TG 20:2_36:5

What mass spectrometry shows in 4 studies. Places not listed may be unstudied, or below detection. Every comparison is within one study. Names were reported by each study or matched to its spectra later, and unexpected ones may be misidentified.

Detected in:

blood plasma (Homo sapiens)	1 study
liver (Mus musculus)	1 study
liver tumor (Mus musculus)	1 study
liver (Rattus norvegicus)	1 study

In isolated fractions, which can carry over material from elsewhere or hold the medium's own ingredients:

SH-SY5Y cells, endolysosomes (Homo sapiens)	1 study